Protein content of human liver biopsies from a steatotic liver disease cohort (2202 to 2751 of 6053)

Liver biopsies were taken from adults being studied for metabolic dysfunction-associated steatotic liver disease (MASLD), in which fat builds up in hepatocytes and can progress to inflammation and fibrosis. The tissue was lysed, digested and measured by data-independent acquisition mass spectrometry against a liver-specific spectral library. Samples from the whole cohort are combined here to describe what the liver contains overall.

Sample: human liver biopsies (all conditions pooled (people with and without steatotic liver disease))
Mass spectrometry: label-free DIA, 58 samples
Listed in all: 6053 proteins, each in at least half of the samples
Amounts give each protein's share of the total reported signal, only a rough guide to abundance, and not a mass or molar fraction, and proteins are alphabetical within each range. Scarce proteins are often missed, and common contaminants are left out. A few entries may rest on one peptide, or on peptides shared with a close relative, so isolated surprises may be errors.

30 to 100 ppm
ABCB7 (Iron-sulfur clusters transporter ABCB7, mitochondrial); ABCC2 (ATP-binding cassette sub-family C member 2); ABHD6 (Monoacylglycerol lipase ABHD6); ACOT8 (Acyl-coenzyme A thioesterase 8); ACOX3 (Peroxisomal acyl-coenzyme A oxidase 3); ACTR1B (Beta-centractin); ADAM10 (Disintegrin and metalloproteinase domain-containing protein 10); ADSL (Adenylosuccinate lyase); ADSS1 (Adenylosuccinate synthetase isozyme 1); AEBP1 (Adipocyte enhancer-binding protein 1); AGMO (Alkylglycerol monooxygenase); AGPAT1 (1-acyl-sn-glycerol-3-phosphate acyltransferase alpha); AHSA1 (Activator of 90 kDa heat shock protein ATPase homolog 1); ALPL (Alkaline phosphatase, tissue-nonspecific isozyme); ANK1 (Ankyrin-1); ANK2 (Ankyrin-2); ANXA3 (Annexin A3); ANXA9 (Annexin A9); AP1S1 (AP-1 complex subunit sigma-1A); AP3B1 (AP-3 complex subunit beta-1); APOO (MICOS complex subunit MIC26); ARF5 (ADP-ribosylation factor 5); ARFGAP2 (ADP-ribosylation factor GTPase-activating protein 2); ARL1 (ADP-ribosylation factor-like protein 1); ARMT1 (Damage-control phosphatase ARMT1); ARSA (Arylsulfatase A).
AS3MT (Arsenite methyltransferase); ASPSCR1 (Tether containing UBX domain for GLUT4); ATG3 (Ubiquitin-like-conjugating enzyme ATG3); BCAM (Basal cell adhesion molecule); BCHE (Cholinesterase); BCS1L (Mitochondrial chaperone BCS1); BOK (Bcl-2-related ovarian killer protein); BRD4 (Bromodomain-containing protein 4); BTF3 (Transcription factor BTF3); BTF3L4 (Transcription factor BTF3 homolog 4); C1RL (Complement C1r subcomponent-like protein); C2 (Complement C2); C4B (Complement C4-B); C6 (Complement component C6); CAPN5 (Calpain-5); CAPRIN1 (Caprin-1); CARS2 (Probable cysteine--tRNA ligase, mitochondrial); CAVIN1 (Caveolae-associated protein 1); CAVIN4 (Caveolae-associated protein 4); CCDC22 (Coiled-coil domain-containing protein 22); CD151 (CD151 antigen); CD2AP (CD2-associated protein); CD5L (CD5 antigen-like); CD63 (CD63 antigen); CD74 (HLA class II histocompatibility antigen gamma chain); CDA (Cytidine deaminase).
CDC37 (Hsp90 co-chaperone Cdc37); CDIPT (CDP-diacylglycerol--inositol 3-phosphatidyltransferase); CELF1 (CUGBP Elav-like family member 1); CFHR2 (Complement factor H-related protein 2); CHID1 (Chitinase domain-containing protein 1); CHMP1B (Charged multivesicular body protein 1b); CHMP5 (Charged multivesicular body protein 5); CHMP6 (Charged multivesicular body protein 6); CIDEB (Lipid transferase CIDEB); CLDN1 (Claudin-1); CLNS1A (Methylosome subunit pICln); CLPP (ATP-dependent Clp protease proteolytic subunit, mitochondrial); CNBP (CCHC-type zinc finger nucleic acid binding protein); COLGALT1 (Procollagen galactosyltransferase 1); COMTD1 (Catechol O-methyltransferase domain-containing protein 1); COPE (Coatomer subunit epsilon); COPS6 (COP9 signalosome complex subunit 6); COQ6 (Ubiquinone biosynthesis monooxygenase COQ6, mitochondrial); COX17 (Cytochrome c oxidase copper chaperone); CPA3 (Mast cell carboxypeptidase A); CPSF7 (Cleavage and polyadenylation specificity factor subunit 7); CRK (Adapter molecule crk); CROT (Peroxisomal carnitine O-octanoyltransferase); CRP (C-reactive protein); CSK (Tyrosine-protein kinase CSK); CSNK1G1 (Casein kinase I isoform gamma-1).
CSNK2A1 (Casein kinase II subunit alpha); CTBP1 (C-terminal-binding protein 1); CTNNBL1 (Beta-catenin-like protein 1); CTPS2 (CTP synthase 2); CTSC (Dipeptidyl peptidase 1); CTSF (Cathepsin F); CYBB (NADPH oxidase 2); CYBC1 (Cytochrome b-245 chaperone 1); CYP20A1 (Cytochrome P450 20A1); CYP4F12 (Cytochrome P450 4F12); CYP4V2 (Cytochrome P450 4V2); DCPS (m7GpppX diphosphatase); DCTN1 (Dynactin subunit 1); DDX19A (ATP-dependent RNA helicase DDX19A); DDX47 (Probable ATP-dependent RNA helicase DDX47); DEK (Protein DEK); DGAT2 (Diacylglycerol O-acyltransferase 2); DGLUCY (D-glutamate cyclase, mitochondrial); DHX15 (ATP-dependent RNA helicase DHX15); DIMT1 (Dimethyladenosine transferase); DLG1 (Disks large homolog 1); DMAC2L (ATP synthase subunit s, mitochondrial); DMTN (Dematin); DNASE2 (Deoxyribonuclease-2-alpha); DNTT (DNA nucleotidylexotransferase); DPAGT1 (UDP-N-acetylglucosamine--dolichyl-phosphate N-acetylglucosaminephosphotransferase).
DPP9 (Dipeptidyl peptidase 9); DTX3L (E3 ubiquitin-protein ligase DTX3L); DTYMK (Thymidylate kinase); DYNC1LI1 (Cytoplasmic dynein 1 light intermediate chain 1); DYSF (Dysferlin); EEA1 (Early endosome antigen 1); EEF1E1 (Eukaryotic translation elongation factor 1 epsilon-1); EEFSEC (Selenocysteine-specific elongation factor); EHD1 (EH domain-containing protein 1); EIF1 (Eukaryotic translation initiation factor 1); EIF2AK2 (Interferon-induced, double-stranded RNA-activated protein kinase); EIF3D (Eukaryotic translation initiation factor 3 subunit D); EIF3H (Eukaryotic translation initiation factor 3 subunit H); EIF3K (Eukaryotic translation initiation factor 3 subunit K); EIF4G2 (Eukaryotic translation initiation factor 4 gamma 2); EIF4G3 (Eukaryotic translation initiation factor 4 gamma 3); ELMOD2 (ELMO domain-containing protein 2); ELOC (Elongin-C); EMG1 (Ribosomal RNA small subunit methyltransferase NEP1); EML2 (Echinoderm microtubule-associated protein-like 2); ENOPH1 (Enolase-phosphatase E1); EPB41L2 (Band 4.1-like protein 2); EPN1 (Epsin-1); ERH (Enhancer of rudimentary homolog); ERN1 (Serine/threonine-protein kinase/endoribonuclease IRE1); ESPN (Espin).
ESRP2 (Epithelial splicing regulatory protein 2); ESYT2 (Extended synaptotagmin-2); EXOC3L4 (Exocyst complex component 3-like protein 4); FARS2 (Phenylalanine--tRNA ligase, mitochondrial); FCGR3A (Low affinity immunoglobulin gamma Fc region receptor III-A); FLII (Protein flightless-1 homolog); FLOT2 (Flotillin-2); FMNL1 (Formin-like protein 1); FN3KRP (Ketosamine-3-kinase); FOLR2 (Folate receptor beta); GARS1 (Glycine--tRNA ligase); GAS2 (Growth arrest-specific protein 2); GBA3 (Cytosolic beta-glucosidase); GCN1 (Stalled ribosome sensor GCN1); GET3 (ATPase GET3); GLMN (Glomulin); GMFG (Glia maturation factor gamma); GMPS (GMP synthase [glutamine-hydrolyzing]); GNS (N-acetylglucosamine-6-sulfatase); GORASP2 (Golgi reassembly-stacking protein 2); GPN1 (GPN-loop GTPase 1); GPNMB (Transmembrane glycoprotein NMB); GRN (Progranulin); GSTM3 (Glutathione S-transferase Mu 3); GTF2I (General transcription factor II-I); GUK1 (Guanylate kinase).
GYG1 (Glycogenin-1); GYG2 (Glycogenin-2); GYS1 (Glycogen [starch] synthase, muscle); HCFC1 (Host cell factor 1); HCLS1 (Hematopoietic lineage cell-specific protein); HLA-DRA (HLA class II histocompatibility antigen, DR alpha chain); HM13 (Signal peptide peptidase); HNRNPLL (Heterogeneous nuclear ribonucleoprotein L-like); HPR (Haptoglobin-related protein); HS1BP3 (HCLS1-binding protein 3); HSD3B7 (3 beta-hydroxysteroid dehydrogenase type 7); HSPA4L (Heat shock 70 kDa protein 4L); HYI (Putative hydroxypyruvate isomerase); IDE (Insulin-degrading enzyme); IDH3G (Isocitrate dehydrogenase [NAD] subunit gamma, mitochondrial); IGHV3-43D (Immunoglobulin heavy variable 3-43D); IGHV6-1 (Immunoglobulin heavy variable 6-1); IGKV1-27 (Immunoglobulin kappa variable 1-27); IGLV1-47 (Immunoglobulin lambda variable 1-47); IGLV3-19 (Immunoglobulin lambda variable 3-19); IMPA1 (Inositol monophosphatase 1); INTS12 (Integrator complex subunit 12); IRAK4 (Interleukin-1 receptor-associated kinase 4); ITGA5 (Integrin alpha-5); IYD (Iodotyrosine deiodinase 1); KCMF1 (E3 ubiquitin-protein ligase KCMF1).
KIAA1755 (Uncharacterized protein KIAA1755); KIF13B (Kinesin-like protein KIF13B); KPNA3 (Importin subunit alpha-4); LAMA5 (Laminin subunit alpha-5); LAMTOR4 (Ragulator complex protein LAMTOR4); LARP1 (La-related protein 1); LGALS3 (Galectin-3); LGMN (Legumain); LIPC (Hepatic triacylglycerol lipase); LSM14A (Protein LSM14 homolog A); LSM8 (U6 snRNA-associated Sm-like protein LSm8); LSR (Lipolysis-stimulated lipoprotein receptor); LTC4S (Leukotriene C4 synthase); LUC7L2 (Putative RNA-binding protein Luc7-like 2); M6PR (Cation-dependent mannose-6-phosphate receptor); MACROH2A2 (Core histone macro-H2A.2); MAIP1 (m-AAA protease-interacting protein 1, mitochondrial); MAN2A1 (Alpha-mannosidase 2); MAP2K1 (Dual specificity mitogen-activated protein kinase kinase 1); MAP2K2 (Dual specificity mitogen-activated protein kinase kinase 2); MCTS1 (Malignant T-cell-amplified sequence 1); MECP2 (Methyl-CpG-binding protein 2); METTL13 (eEF1A lysine and N-terminal methyltransferase); MFN2 (Mitofusin-2); MGAT1 (Alpha-1,3-mannosyl-glycoprotein 2-beta-N-acetylglucosaminyltransferase); MIA2 (Melanoma inhibitory activity protein 2).
MIA3 (Transport and Golgi organization protein 1 homolog); MOV10 (Helicase MOV-10); MPI (Mannose-6-phosphate isomerase); MRM3 (rRNA methyltransferase 3, mitochondrial); MRPL24 (Large ribosomal subunit protein uL24m); MRPL46 (Large ribosomal subunit protein mL46); MRPS28 (Small ribosomal subunit protein bS1m); MSMO1 (Methylsterol monooxygenase 1); MSRB2 (Methionine-R-sulfoxide reductase B2, mitochondrial); MT-CO1 (Cytochrome c oxidase subunit 1); MT-ND1 (NADH-ubiquinone oxidoreductase chain 1); MT-ND2 (NADH-ubiquinone oxidoreductase chain 2); MTIF2 (Translation initiation factor IF-2, mitochondrial); MTX2 (Metaxin-2); NAAA (N-acylethanolamine-hydrolyzing acid amidase); NAP1L1 (Nucleosome assembly protein 1-like 1); NAPG (Gamma-soluble NSF attachment protein); NCSTN (Nicastrin); NDUFA7 (NADH dehydrogenase [ubiquinone] 1 alpha subcomplex subunit 7); NDUFS5 (NADH dehydrogenase [ubiquinone] iron-sulfur protein 5); NDUFS6 (NADH dehydrogenase [ubiquinone] iron-sulfur protein 6, mitochondrial); NLN (Neurolysin, mitochondrial); NOP56 (Nucleolar protein 56); NOP58 (Nucleolar protein 58); NPLOC4 (Nuclear protein localization protein 4 homolog); NUBP1 (Cytosolic Fe-S cluster assembly factor NUBP1).
NUBPL (Iron-sulfur cluster transfer protein NUBPL); NUDT16L1 (Tudor-interacting repair regulator protein); NUDT3 (Diphosphoinositol polyphosphate phosphohydrolase 1); NUMB (Protein numb homolog); NUP107 (Nuclear pore complex protein Nup107); NUP93 (Nuclear pore complex protein Nup93); OSGEP (tRNA N6-adenosine threonylcarbamoyltransferase); PARVB (Beta-parvin); PBDC1 (Protein PBDC1); PCBP3 (Poly(rC)-binding protein 3); PCNA (Proliferating cell nuclear antigen); PCTP (Phosphatidylcholine transfer protein); PCYT1A (Choline-phosphate cytidylyltransferase A); PDCD4 (Programmed cell death protein 4); PDE12 (2',5'-phosphodiesterase 12); PDHX (Pyruvate dehydrogenase protein X component, mitochondrial); PEMT (Phosphatidylethanolamine N-methyltransferase); PEX14 (Peroxisomal membrane protein PEX14); PEX19 (Peroxisomal biogenesis factor 19); PFAS (Phosphoribosylformylglycinamidine synthase); PFDN2 (Prefoldin subunit 2); PFKFB1 (6-phosphofructo-2-kinase/fructose-2,6-bisphosphatase 1); PICALM (Phosphatidylinositol-binding clathrin assembly protein); PIN4 (Peptidyl-prolyl cis-trans isomerase NIMA-interacting 4); PITHD1 (PITH domain-containing protein 1); PITPNB (Phosphatidylinositol transfer protein beta isoform).
PLA2G12B (Group XIIB secretory phospholipase A2-like protein); PLIN3 (Perilipin-3); PNKD (Probable thioesterase PNKD); POFUT1 (GDP-fucose protein O-fucosyltransferase 1); PPOX (Protoporphyrinogen oxidase); PPP1CB (Serine/threonine-protein phosphatase PP1-beta catalytic subunit); PPP2R2A (Serine/threonine-protein phosphatase 2A 55 kDa regulatory subunit B alpha isoform); PPP2R5E (Serine/threonine-protein phosphatase 2A 56 kDa regulatory subunit epsilon isoform); PPP5C (Serine/threonine-protein phosphatase 5); PRAF2 (PRA1 family protein 2); PRG3 (Proteoglycan 3); PRMT1 (Protein arginine N-methyltransferase 1); PRMT5 (Protein arginine N-methyltransferase 5); PRPF38A (Pre-mRNA-splicing factor 38A); PRPF8 (Pre-mRNA-processing-splicing factor 8); PRRT3 (Proline-rich transmembrane protein 3); PSMB10 (Proteasome subunit beta type-10); PSMF1 (Proteasome inhibitor PI31 subunit); PTBP3 (Polypyrimidine tract-binding protein 3); PTCD1 (Pentatricopeptide repeat-containing protein 1, mitochondrial); PTGR3 (Prostaglandin reductase 3); PYCARD (Apoptosis-associated speck-like protein containing a CARD); QNG1 (Queuosine 5'-phosphate N-glycosylase/hydrolase); RAB31 (Ras-related protein Rab-31); RAB5B (Ras-related protein Rab-5B); RABL3 (Rab-like protein 3).
RAD23A (UV excision repair protein RAD23 homolog A); RAP2C (Ras-related protein Rap-2c); RAPH1 (Ras-associated and pleckstrin homology domains-containing protein 1); RB1CC1 (RB1-inducible coiled-coil protein 1); RBM39 (RNA-binding protein 39); RDH10 (Retinol dehydrogenase 10); RLIG1 (RNA ligase 1); RMND1 (Required for meiotic nuclear division protein 1 homolog); ROMO1 (Reactive oxygen species modulator 1); RPL26L1 (Ribosomal protein uL24-like); RPL37 (Large ribosomal subunit protein eL37); RPL3L (Ribosomal protein uL3-like); RPRD1B (Regulation of nuclear pre-mRNA domain-containing protein 1B); RTN1 (Reticulon-1); RTRAF (RNA transcription, translation and transport factor protein); RUVBL1 (RuvB-like 1); S100A10 (Protein S100-A10); SARS2 (Serine--tRNA ligase, mitochondrial); SCAF11 (Protein SCAF11); SCAMP4 (Secretory carrier-associated membrane protein 4); SCFD1 (Sec1 family domain-containing protein 1); SDR39U1 (Epimerase family protein SDR39U1); SEC24B (Protein transport protein Sec24B); SEC63 (Translocation protein SEC63 homolog); SEPHS1 (Selenide, water dikinase 1); SEPTIN7 (Septin-7).
SERPINA4 (Kallistatin); SERPINA5 (Plasma serine protease inhibitor); SF3B1 (Splicing factor 3B subunit 1); SF3B2 (Splicing factor 3B subunit 2); SFXN3 (Sideroflexin-3); SGTA (Small glutamine-rich tetratricopeptide repeat-containing protein alpha); SIAE (Sialate O-acetylesterase); SLC22A9 (Organic anion transporter 7); SLC2A1 (Solute carrier family 2, facilitated glucose transporter member 1); SLC30A7 (Zinc transporter 7); SLC6A12 (Sodium- and chloride-dependent betaine transporter); SMAP2 (Stromal membrane-associated protein 2); SMG1 (Serine/threonine-protein kinase SMG1); SNF8 (Vacuolar-sorting protein SNF8); SNRNP200 (U5 small nuclear ribonucleoprotein 200 kDa helicase); SNTA1 (Alpha-1-syntrophin); SNX17 (Sorting nexin-17); SNX6 (Sorting nexin-6); SON (Protein SON); SORBS1 (Sorbin and SH3 domain-containing protein 1); SPATA20 (Spermatogenesis-associated protein 20); SPATS2L (SPATS2-like protein); SPDYA (Speedy protein A); SPTLC2 (Serine palmitoyltransferase 2); SQSTM1 (Sequestosome-1); SRM (Spermidine synthase).
SRRT (Serrate RNA effector molecule homolog); SRSF9 (Serine/arginine-rich splicing factor 9); STAB2 (Stabilin-2); STARD5 (StAR-related lipid transfer protein 5); STK31 (Serine/threonine-protein kinase 31); STMN1 (Stathmin); STUB1 (E3 ubiquitin-protein ligase CHIP); SUGCT (Succinyl-CoA:glutarate CoA-transferase); SUGP2 (SURP and G-patch domain-containing protein 2); SUMF2 (Inactive C-alpha-formylglycine-generating enzyme 2); SURF1 (Surfeit locus protein 1); TACO1 (Translational activator of cytochrome c oxidase 1); TARS2 (Threonine--tRNA ligase, mitochondrial); TGOLN2 (Trans-Golgi network integral membrane protein 2); THOP1 (Thimet oligopeptidase); TIA1 (Cytotoxic granule associated RNA binding protein TIA1); TIAL1 (Nucleolysin TIAR); TIMM50 (Mitochondrial import inner membrane translocase subunit TIM50); TJP1 (Tight junction protein 1); TMEM11 (Transmembrane protein 11, mitochondrial); TMEM167A (Protein kish-A); TMEM192 (Transmembrane protein 192); TMEM214 (Transmembrane protein 214); TMEM70 (Transmembrane protein 70, mitochondrial); TOMM20 (Mitochondrial import receptor subunit TOM20 homolog); TOMM40 (Mitochondrial import receptor subunit TOM40 homolog).
TOP1 (DNA topoisomerase 1); TP53I3 (Quinone oxidoreductase PIG3); TPD52L2 (Tumor protein D54); TRA2B (Transformer-2 protein homolog beta); TRIM25 (E3 ubiquitin/ISG15 ligase TRIM25); TRIP10 (Cdc42-interacting protein 4); TSFM (Elongation factor Ts, mitochondrial); TSN (Translin); TUBA1C (Tubulin alpha-1C chain); TWF1 (Twinfilin-1); TXLNG (Gamma-taxilin); UBA6 (Ubiquitin-like modifier-activating enzyme 6); UBE2M (NEDD8-conjugating enzyme Ubc12); UBE3B (Ubiquitin-protein ligase E3B); UFSP2 (Ufm1-specific protease 2); USP10 (Ubiquitin carboxyl-terminal hydrolase 10); USP15 (Ubiquitin carboxyl-terminal hydrolase 15); USP7 (Ubiquitin carboxyl-terminal hydrolase 7); VAMP2 (Vesicle-associated membrane protein 2); VAV2 (Guanine nucleotide exchange factor VAV2); VIL1 (Villin-1); VPS25 (Vacuolar protein-sorting-associated protein 25); VPS50 (Syndetin); WASF2 (Actin-binding protein WASF2); WDR77 (Methylosome protein WDR77); ZBTB20 (Zinc finger and BTB domain-containing protein 20).
ZFHX4 (Zinc finger homeobox protein 4).

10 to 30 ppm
ABCA8 (ABC-type organic anion transporter ABCA8); ACAD8 (Isobutyryl-CoA dehydrogenase, mitochondrial); ACBD5 (Acyl-CoA-binding domain-containing protein 5); AGA (N(4)-(beta-N-acetylglucosaminyl)-L-asparaginase); AGRN (Agrin); AKAP1 (A-kinase anchor protein 1, mitochondrial); AKT1S1 (Proline-rich AKT1 substrate 1); AQP11 (Aquaporin-11); ARFGAP3 (ADP-ribosylation factor GTPase-activating protein 3); ARGLU1 (Arginine and glutamate-rich protein 1); ARHGAP4 (Rho GTPase-activating protein 4); ARHGEF10L (Rho guanine nucleotide exchange factor 10-like protein); ARHGEF6 (Rho guanine nucleotide exchange factor 6); ATP5PF (ATP synthase peripheral stalk subunit F6, mitochondrial); ATP6V1E1 (V-type proton ATPase subunit E 1); AUP1 (Lipid droplet-regulating VLDL assembly factor AUP1); BCLAF1 (Bcl-2-associated transcription factor 1); BIN1 (Myc box-dependent-interacting protein 1); BTN3A3 (Butyrophilin subfamily 3 member A3); C8B (Complement component C8 beta chain); CASP1 (Caspase-1); CASP7 (Caspase-7); CBX3 (Chromobox protein homolog 3); CCDC93 (Coiled-coil domain-containing protein 93); CD276 (CD276 antigen); CD40 (Tumor necrosis factor receptor superfamily member 5); CES3 (Carboxylesterase 3); CHCHD4 (Mitochondrial intermembrane space import and assembly protein 40); CLIC2 (Chloride intracellular channel protein 2).
COL6A6 (Collagen alpha-6(VI) chain); COX7A2L (Cytochrome c oxidase subunit 7A2-like, mitochondrial); CUL5 (Cullin-5); DCAKD (Dephospho-CoA kinase domain-containing protein); DDX42 (ATP-dependent RNA helicase DDX42); DDX46 (Probable ATP-dependent RNA helicase DDX46); DENR (Density-regulated protein); ECM1 (Extracellular matrix protein 1); EFTUD2 (116 kDa U5 small nuclear ribonucleoprotein component); EIF2B3 (Translation initiation factor eIF2B subunit gamma); EIF3M (Eukaryotic translation initiation factor 3 subunit M); EIF5 (Eukaryotic translation initiation factor 5); ELOVL5 (Very long chain fatty acid elongase 5); ENDOG (Endonuclease G, mitochondrial); EXOSC10 (Exosome complex component 10); FCGR2B (Low affinity immunoglobulin gamma Fc region receptor II-b); GCK (Hexokinase-4); GMDS (GDP-mannose 4,6 dehydratase); GMFB (Glia maturation factor beta); GNB4 (Guanine nucleotide-binding protein subunit beta-4); GPX3 (Glutathione peroxidase 3); HK1 (Hexokinase-1); HMOX2 (Heme oxygenase 2); HPCAL1 (Hippocalcin-like protein 1); HSCB (Iron-sulfur cluster co-chaperone protein HscB); HSD17B7 (3-keto-steroid reductase/17-beta-hydroxysteroid dehydrogenase 7); IDH3B (Isocitrate dehydrogenase [NAD] subunit beta, mitochondrial); IGHV3-7 (Immunoglobulin heavy variable 3-7); IGHV5-51 (Immunoglobulin heavy variable 5-51).
IGKV2-28/IGKV2D-28 (Immunoglobulin kappa variable 2-28); IGLV7-46 (Immunoglobulin lambda variable 7-46); IGSF8 (Immunoglobulin superfamily member 8); INF2 (Inverted formin-2); INPPL1 (Phosphatidylinositol 3,4,5-trisphosphate 5-phosphatase 2); IRGQ (Immunity-related GTPase family Q protein); KHDRBS1 (KH domain-containing, RNA-binding, signal transduction-associated protein 1); KRTCAP2 (Dolichyl-diphosphooligosaccharide--protein glycosyltransferase subunit KCP2); LAD1 (Ladinin-1); LAMC1 (Laminin subunit gamma-1); LSM6 (U6 snRNA-associated Sm-like protein LSm6); MAPK3 (Mitogen-activated protein kinase 3); MARCO (Macrophage receptor MARCO); MBNL1 (Muscleblind-like protein 1); MOCS2 (Molybdopterin synthase sulfur carrier subunit); MPG (DNA-3-methyladenine glycosylase); MRPS23 (Small ribosomal subunit protein mS23); MRPS34 (Small ribosomal subunit protein mS34); MTX1 (Metaxin-1); MYH7 (Myosin-7); NAGLU (Alpha-N-acetylglucosaminidase); NDUFA6 (NADH dehydrogenase [ubiquinone] 1 alpha subcomplex subunit 6); NDUFB1 (NADH dehydrogenase [ubiquinone] 1 beta subcomplex subunit 1); NDUFB7 (NADH dehydrogenase [ubiquinone] 1 beta subcomplex subunit 7); NEK7 (Serine/threonine-protein kinase Nek7); NENF (Neudesin); NID1 (Nidogen-1); NME3 (Nucleoside diphosphate kinase 3); NMRAL1 (NmrA-like family domain-containing protein 1).
NUDT21 (Cleavage and polyadenylation specificity factor subunit 5); NUDT8 (Mitochondrial coenzyme A diphosphatase NUDT8); OTUB1 (Ubiquitin thioesterase OTUB1); PAIP1 (Polyadenylate-binding protein-interacting protein 1); PALM2AKAP2 (PALM2-AKAP2 fusion protein); PALS2 (Protein PALS2); PFDN1 (Prefoldin subunit 1); PGLYRP1 (Peptidoglycan recognition protein 1); PGP (Glycerol-3-phosphate phosphatase); PLPP3 (Phospholipid phosphatase 3); PLS1 (Plastin-1); PML (Protein PML); PNPT1 (Polyribonucleotide nucleotidyltransferase 1, mitochondrial); PPBP (Platelet basic protein); PRKCA (Protein kinase C alpha type); PSMD10 (26S proteasome non-ATPase regulatory subunit 10); PSPH (Phosphoserine phosphatase); PTGFRN (Prostaglandin F2 receptor negative regulator); PTRH2 (Peptidyl-tRNA hydrolase 2, mitochondrial); PZP (Pregnancy zone protein); RAB27A (Ras-related protein Rab-27A); RAB4B (Ras-related protein Rab-4B); RABGGTA (Geranylgeranyl transferase type-2 subunit alpha); RDH13 (Retinol dehydrogenase 13); RHOG (Rho-related GTP-binding protein RhoG); RO60 (RNA-binding protein RO60); RPE (Ribulose-phosphate 3-epimerase); RPL39/RPL39P5 (Large ribosomal subunit protein eL39); RTCA (RNA 3'-terminal phosphate cyclase).
S100A13 (Protein S100-A13); SERPINA7 (Thyroxine-binding globulin); SF3A2 (Splicing factor 3A subunit 2); SGPL1 (Sphingosine-1-phosphate lyase 1); SH3BGRL2 (SH3 domain-binding glutamic acid-rich-like protein 2); SH3GL1 (Endophilin-A2); SLC10A5 (Sodium/bile acid cotransporter 5); SLC22A7 (Solute carrier family 22 member 7); SLC25A16 (Solute carrier family 25 member 16); SNCA (Alpha-synuclein); SPAG9 (C-Jun-amino-terminal kinase-interacting protein 4); SRSF5 (Serine/arginine-rich splicing factor 5); STXBP3 (Syntaxin-binding protein 3); SUPT6H (Transcription elongation factor SPT6); SYNGR2 (Synaptogyrin-2); SYVN1 (E3 ubiquitin-protein ligase synoviolin); TAT (Tyrosine aminotransferase); TBC1D17 (TBC1 domain family member 17); TBXAS1 (Thromboxane-A synthase); TFR2 (Transferrin receptor protein 2); THBS1 (Thrombospondin-1); THY1 (Thy-1 membrane glycoprotein); TIMM8A (Mitochondrial import inner membrane translocase subunit Tim8 A); TMBIM6 (Bax inhibitor 1); TMED2 (Transmembrane emp24 domain-containing protein 2); TMEM109 (Voltage-gated monoatomic cation channel TMEM109); TMEM177 (Transmembrane protein 177); TMEM43 (Transmembrane protein 43); TMEM63A (Mechanosensitive cation channel TMEM63A).
TMOD2 (Tropomodulin-2); TRIR (Telomerase RNA component interacting RNase); TXNRD1 (Thioredoxin reductase 1, cytoplasmic); UBA5 (Ubiquitin-like modifier-activating enzyme 5); UBL5 (Ubiquitin-like protein 5); VAC14 (Protein VAC14 homolog); VKORC1L1 (Vitamin K epoxide reductase complex subunit 1-like protein 1); VNN1 (Pantetheinase); WASL (Actin nucleation-promoting factor WASL); XPNPEP1 (Xaa-Pro aminopeptidase 1); XPO1 (Exportin-1); XPO7 (Exportin-7); YES1 (Tyrosine-protein kinase Yes); ZNF207 (BUB3-interacting and GLEBS motif-containing protein ZNF207).